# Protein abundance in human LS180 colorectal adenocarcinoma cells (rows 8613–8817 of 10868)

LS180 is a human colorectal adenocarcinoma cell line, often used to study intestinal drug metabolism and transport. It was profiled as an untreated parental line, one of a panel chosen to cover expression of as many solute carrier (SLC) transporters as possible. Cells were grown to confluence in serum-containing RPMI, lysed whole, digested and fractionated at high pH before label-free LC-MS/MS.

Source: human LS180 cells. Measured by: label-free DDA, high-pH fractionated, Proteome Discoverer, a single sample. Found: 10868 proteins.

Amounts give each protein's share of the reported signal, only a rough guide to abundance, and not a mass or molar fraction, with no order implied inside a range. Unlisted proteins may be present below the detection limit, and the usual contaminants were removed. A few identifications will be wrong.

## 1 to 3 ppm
gene,protein name
ABCG2,Broad substrate specificity ATP-binding cassette transporter ABCG2
ACTMAP,Actin maturation protease
ADIPOR1,Adiponectin receptor protein 1
ALDOB,Fructose-bisphosphate aldolase B
ALG12,"Dol-P-Man:Man(7)GlcNAc(2)-PP-Dol alpha-1,6-mannosyltransferase"
ALG3,"Dol-P-Man:Man(5)GlcNAc(2)-PP-Dol alpha-1,3-mannosyltransferase"
ARHGAP22,Rho GTPase-activating protein 22
ARHGAP23,Rho GTPase-activating protein 23
ARHGEF19,Rho guanine nucleotide exchange factor 19
ARID5A,AT-rich interactive domain-containing protein 5A
ARMC5,Armadillo repeat-containing protein 5
ASNSD1,Asparagine synthetase domain-containing protein 1
ATG4A,Cysteine protease ATG4A
ATP2B2,Plasma membrane calcium-transporting ATPase 2
ATPSCKMT,ATP synthase subunit C lysine N-methyltransferase
ATXN7L1,Ataxin-7-like protein 1
B4GALT4,"Beta-1,4-galactosyltransferase 4"
BBS9,Protein PTHB1
BMP7,Bone morphogenetic protein 7
C1orf174,UPF0688 protein C1orf174
CAPRIN2,Caprin-2
CAVIN2,Caveolae-associated protein 2
CCDC18,Coiled-coil domain-containing protein 18
CCDC82,Coiled-coil domain-containing protein 82
CCND3,G1/S-specific cyclin-D3
CD14,Monocyte differentiation antigen CD14
CD7,T-cell antigen CD7
CDC42EP3,Cdc42 effector protein 3
CDX1,Homeobox protein CDX-1
CEBPZOS,Protein CEBPZOS
CEP128,Centrosomal protein of 128 kDa
CEP295,Centrosomal protein of 295 kDa
CERK,Ceramide kinase
CERS1,Ceramide synthase 1
CGNL1,Cingulin-like protein 1
CHSY3,Chondroitin sulfate synthase 3
CKLF,Chemokine-like factor
CLIC5,Chloride intracellular channel protein 5
CNTNAP2,Contactin-associated protein-like 2
CPA4,Carboxypeptidase A4
CRIP2,Cysteine-rich protein 2
CT83,Kita-kyushu lung cancer antigen 1
CYREN,Cell cycle regulator of non-homologous end joining
DBF4,Protein DBF4 homolog A
DCAF4,DDB1- and CUL4-associated factor 4
DENND5A,DENN domain-containing protein 5A
DGKK,Diacylglycerol kinase kappa
DUSP6,Dual specificity protein phosphatase 6
ECHDC3,"Enoyl-CoA hydratase domain-containing protein 3, mitochondrial"
EDEM1,ER degradation-enhancing alpha-mannosidase-like protein 1
EFR3B,Protein EFR3 homolog B
EMC9,ER membrane protein complex subunit 9
EURL,Protein EURL homolog
EVA1A,Protein eva-1 homolog A
FAM135A,Protein FAM135A
FAM171B,Protein FAM171B
FANCL,E3 ubiquitin-protein ligase FANCL
FDX2,"Ferredoxin-2, mitochondrial"
FGD3,"FYVE, RhoGEF and PH domain-containing protein 3"
FHOD3,FH1/FH2 domain-containing protein 3
FMO3,Flavin-containing monooxygenase 3
GABRA3,Gamma-aminobutyric acid receptor subunit alpha-3
GAS7,Growth arrest-specific protein 7
GATA4,Transcription factor GATA-4
GFOD1,Glucose-fructose oxidoreductase domain-containing protein 1
GJA5,Gap junction alpha-5 protein
GPT,Alanine aminotransferase 1
GTDC1,tRNA-queuosine alpha-mannosyltransferase
HENMT1,Small RNA 2'-O-methyltransferase
HOXA10,Homeobox protein Hox-A10
HOXB4,Homeobox protein Hox-B4
HROB,Homologous recombination OB-fold protein
HSP90AB4P,Putative heat shock protein HSP 90-beta 4
IFNAR1,Interferon alpha/beta receptor 1
IKZF5,Zinc finger protein Pegasus
IPPK,Inositol-pentakisphosphate 2-kinase
IRAK2,Interleukin-1 receptor-associated kinase-like 2
ITGA4,Integrin alpha-4
ITGB3BP,Centromere protein R
ITM2C,Integral membrane protein 2C
JADE1,Protein Jade-1
JARID2,Protein Jumonji
KDM7A,Lysine-specific demethylase 7A
KIAA0753,Protein moonraker
KLHL8,Kelch-like protein 8
KLK8,Kallikrein-8
KLRG2,Killer cell lectin-like receptor subfamily G member 2
KSR1,Kinase suppressor of Ras 1
LAMA1,Laminin subunit alpha-1
LBH,Protein LBH
LIPH,Lipase member H
LMO4,LIM domain transcription factor LMO4
LMX1B,LIM homeobox transcription factor 1-beta
LOXL4,Lysyl oxidase homolog 4
LRP2,Low-density lipoprotein receptor-related protein 2
LURAP1L,Leucine rich adaptor protein 1-like
MACIR,Macrophage immunometabolism regulator
MAFK,Transcription factor MafK
MANBAL,Protein MANBAL
MAP3K3,Mitogen-activated protein kinase kinase kinase 3
MAP3K8,Mitogen-activated protein kinase kinase kinase 8
MB,Myoglobin
MEIOC,Meiosis-specific coiled-coil domain-containing protein MEIOC
METTL2B,tRNA N(3)-cytidine methyltransferase METTL2B
MMP15,Matrix metalloproteinase-15
MPPE1,Metallophosphoesterase 1
MSRB3,Methionine-R-sulfoxide reductase B3
MT-ND1,NADH-ubiquinone oxidoreductase chain 1
MTSS2,Protein MTSS 2
MYH13,Myosin-13
N4BP3,NEDD4-binding protein 3
NABP2,SOSS complex subunit B1
NAPB,Beta-soluble NSF attachment protein
NCCRP1,F-box only protein 50
NDFIP2,NEDD4 family-interacting protein 2
NDUFAF8,NADH dehydrogenase [ubiquinone] 1 alpha subcomplex assembly factor 8
NEK8,Serine/threonine-protein kinase Nek8
NEU3,Sialidase-3
NR3C2,Mineralocorticoid receptor
NRGN,Neurogranin
NUAK2,NUAK family SNF1-like kinase 2
ODAD2,Outer dynein arm-docking complex subunit 2
OIP5,Protein Mis18-beta
P2RX7,P2X purinoceptor 7
PABIR2,PABIR family member 2
PAQR9,Membrane progestin receptor epsilon
PCDH10,Protocadherin-10
PCDHB13,Protocadherin beta-13
PDGFRA,Platelet-derived growth factor receptor alpha
PDGFRB,Platelet-derived growth factor receptor beta
PIAS3,E3 SUMO-protein ligase PIAS3
PIK3R3,Phosphatidylinositol 3-kinase regulatory subunit gamma
PIP5K1C,Phosphatidylinositol 4-phosphate 5-kinase type-1 gamma
PITPNM2,Membrane-associated phosphatidylinositol transfer protein 2
PJA2,E3 ubiquitin-protein ligase Praja-2
PLEKHG1,Pleckstrin homology domain-containing family G member 1
PLPP3,Phospholipid phosphatase 3
POC1B,POC1 centriolar protein homolog B
PPM1D,Protein phosphatase 1D
PRELID3B,PRELI domain containing protein 3B
PRICKLE3,Prickle planar cell polarity protein 3
PRKCE,Protein kinase C epsilon type
PRKG1,cGMP-dependent protein kinase 1
PTGES,Prostaglandin E synthase
PTPRM,Receptor-type tyrosine-protein phosphatase mu
R3HDM2,R3H domain-containing protein 2
RAB11FIP4,Rab11 family-interacting protein 4
RAB30,Ras-related protein Rab-30
RAD51D,DNA repair protein RAD51 homolog 4
RASAL1,RasGAP-activating-like protein 1
RHOQ,Rho-related GTP-binding protein RhoQ
RNF115,E3 ubiquitin-protein ligase RNF115
RPUSD1,RNA pseudouridylate synthase domain-containing protein 1
SH3GL2,Endophilin-A1
SLC18B1,MFS-type transporter SLC18B1
SLC35A1,CMP-sialic acid transporter
SLC39A3,Zinc transporter ZIP3
SLC6A20,Sodium- and chloride-dependent transporter XTRP3
SP4,Transcription factor Sp4
SS18L2,SS18-like protein 2
STK36,Serine/threonine-protein kinase 36
STK40,Serine/threonine-protein kinase 40
SULT1B1,Sulfotransferase 1B1
TAF1D,TATA box-binding protein-associated factor RNA polymerase I subunit D
TBC1D14,TBC1 domain family member 14
TET2,Methylcytosine dioxygenase TET2
TFEB,Transcription factor EB
TGIF1,Homeobox protein TGIF1
TMCO6,Transmembrane and coiled-coil domain-containing protein 6
TMEM141,Transmembrane protein 141
TMEM147,BOS complex subunit TMEM147
TMEM181,Transmembrane protein 181
TMEM208,Transmembrane protein 208
TMEM260,Protein O-mannosyl-transferase TMEM260
TPCN1,Two pore channel protein 1
TRAF3IP1,TRAF3-interacting protein 1
TRANK1,TPR and ankyrin repeat-containing protein 1
TRIM34,E3 ubiquitin-protein ligase TRIM34
TSKU,Tsukushi
TSPAN9,Tetraspanin-9
TTC31,Tetratricopeptide repeat protein 31
TTC8,Tetratricopeptide repeat protein 8
USP31,Ubiquitin carboxyl-terminal hydrolase 31
WDFY2,WD repeat and FYVE domain-containing protein 2
WDR90,WD repeat-containing protein 90
ZBTB41,Zinc finger and BTB domain-containing protein 41
ZC3H12D,Probable ribonuclease ZC3H12D
ZDHHC8,Palmitoyltransferase ZDHHC8
ZFP90,Zinc finger protein 90 homolog
ZNF131,Zinc finger protein 131
ZNF14,Zinc finger protein 14
ZNF236,Zinc finger protein 236
ZNF260,Zinc finger protein 260
ZNF414,Zinc finger protein 414
ZNF512B,Zinc finger protein 512B
ZNF521,Zinc finger protein 521
ZNF550,Zinc finger protein 550
ZNF564,Zinc finger protein 564
ZNF587,Zinc finger protein 587
ZNF627,Zinc finger protein 627
ZNF628,Zinc finger protein 628
ZNF692,Zinc finger protein 692
ZNF776,Zinc finger protein 776
ZNF93,Zinc finger protein 93
ZSCAN2,Zinc finger and SCAN domain-containing protein 2